Staphylococcus aureus Oligopeptide ABC transporter, ATP-binding protein (oppF)

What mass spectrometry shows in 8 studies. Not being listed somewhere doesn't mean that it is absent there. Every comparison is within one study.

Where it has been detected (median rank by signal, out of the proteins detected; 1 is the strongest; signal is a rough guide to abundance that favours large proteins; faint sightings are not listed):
- cultured cells [#810 of 1400 (6 studies, 360 to 900)]

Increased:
- 16 h vs 3 h of growth — cells of Staphylococcus aureus USA300 LAC grown in TSB — 1.6× (n=4)
- cefazolin (16 µg/mL) vs untreated — Staphylococcus aureus USA300 JE2 cultures in BHI broth — 4.2× (n=3)

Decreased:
- pooled human serum (2 h) vs RPMI 1640 medium (2 h) — Staphylococcus aureus strain BPH2819 cultured cells — 3.1× (n=6)
- nanopillar surface NW-850-5 vs smooth titanium control surface — Staphylococcus aureus Newman cells recovered from titanium discs after 24 h — 2.1× (n=3)
- crizotinib (0.5x MIC, 2 h) vs untreated — S. aureus Newman cultured in TSB — 7.3× (n=3)
- 6 µM L15 (5 h) vs DMSO — Staphylococcus aureus USA300 Lac (JE2) cells — 3.1× (n=4)